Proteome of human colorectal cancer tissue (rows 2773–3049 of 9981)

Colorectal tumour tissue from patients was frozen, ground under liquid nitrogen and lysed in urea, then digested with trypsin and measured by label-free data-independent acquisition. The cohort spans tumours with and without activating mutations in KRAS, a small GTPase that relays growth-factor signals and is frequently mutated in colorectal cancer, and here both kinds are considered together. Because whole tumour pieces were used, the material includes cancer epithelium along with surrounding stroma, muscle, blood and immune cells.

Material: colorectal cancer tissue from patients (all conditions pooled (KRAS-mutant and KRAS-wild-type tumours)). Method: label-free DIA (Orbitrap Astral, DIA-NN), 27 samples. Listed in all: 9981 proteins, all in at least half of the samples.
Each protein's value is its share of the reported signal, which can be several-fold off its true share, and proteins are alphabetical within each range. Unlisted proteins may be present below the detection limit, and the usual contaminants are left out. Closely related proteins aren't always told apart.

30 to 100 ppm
ADIPOQ; ADISSP; AGFG1; AGL; AHCYL2; AKAP1; AKAP9; ALDOB; ANKFY1; ANKRD22; AP1S1; APIP; ARFGAP1; ARFGAP2; ARFGEF1; ARMC10.
ARMT1; ARPP19; ASRGL1; ATP6V0A1; ATP6V1D; ATXN2L; AUH; AVEN; B4GALT1; BAG3; BCL2L13; BIN1; BRK1; BST2; C8A; C8orf82.
CA8; CAMK1D; CANT1; CAPN5; CD209; CD93; CDH13; CEMIP2; CETN2; CFD; CFHR1; CHMP6; CHP1; CIB1; CLNS1A; CLPX.
CNOT1; COG2; COQ5; CRELD2; CRTAP; CSNK2A2; CSTF1; CSTF3; CUL2; CUL3; CUL4A; CUL5; DDI2; DDX28; DDX47; DECR2.
DERA; DIMT1; DNAAF5; DNAJA3; DNAJC10; DNAJC7; ECI2; EEF1A2; EIF2B1; ELAC2; EMC7; EMC8; ENAH; ENPP4; ENTPD5; EPB41L3.
EPS15L1; EXOSC8; FABP3; FAHD2A; FAS; FCER1G; FERMT1; FILIP1L; GABARAP; GALNT4; GAPDHS; GATAD2A; GBE1; GCG; GGA2; GLRX5.
GMPR; GOLGB1; GOLPH3L; GSDMB; GTF3C2; GTF3C3; GTF3C4; GTPBP4; GUSB; H6PD; HAAO; HERPUD1; HMBS; HPGD; IGHV5-51; IGLV3-19.
IMPA2; ISG20; ISYNA1; ITGAM; ITSN2; JAGN1; KGD4; KIF26B; KPNA2; LACTB2; LRRC40; LSR; LYPLAL1; LZIC; MACROD1; MBOAT7.
MICAL1; MON2; MRC1; MRE11; MRPL18; MRPL22; MRPL4; MRPL44; MRPL58; MRPS16; MRPS2; MRPS28; MRPS31; MRRF; MSH2; MSI2.
MVD; MYO7B; MYO9B; NAXD; NDUFAF3; NFU1; NHLRC2; NLN; NOC2L; NOC3L; NOL9; NT5C2; NT5C3B; NT5E; NUBPL; NUDT16.
NUDT4; NUMB; NUP210; NUP35; NUP88; OAS3; OTULINL; OVOL1; P4HA2; PAIP1; PAM16; PATL1; PAXBP1; PCOLCE; PCYT2; PDCD11.
PDHX; PDK1; PDK2; PDP1; PECAM1; PELP1; PGP; PLCB3; PLCD3; PLEK; PLOD2; POLA1; POLE3; POLR1C; POLR1D; POLR2I.
POLR2L; PPBP; PPIC; PPP2R5D; PRKCD; PRKRA; PRPSAP1; PSMB5; PSMG2; PTCD3; PUDP; QRICH1; QTRT1; RAB13; RAB3GAP2; RAB4A.
RABGGTB; RABIF; RALGAPB; RBP1; REG1A; RELA; RELCH; RFX5; RIC1; RNF126; ROCK2; RP2; RPS6KB1; RTCA; RTKN; RUFY1.
S100A12; SDSL; SEC11A; SH3PXD2B; SIAE; SKIC3; SLC16A3; SLC2A1; SLK; SLMAP; SMARCA2; SNW1; SNX4; SORBS3; SP100; SPAG9.
SPN; SPRYD3; STAM; STAT6; STAU1; STK26; STK4; STXBP2; SUPT6H; TBC1D15; TBC1D23; TBRG4; TBXAS1; TCIRG1; THOP1; TIA1.
TLN2; TMEM126A; TMEM176B; TOM1; TRA2A; TRAPPC3; TRAPPC4; TSPAN6; UBE2L6; UBE3A; UGT1A10; UNC45A; UTRN; VPS45; VPS4A; VWA8.
WDFY1; WFDC2; WIPF1; ZNRD2; ZW10.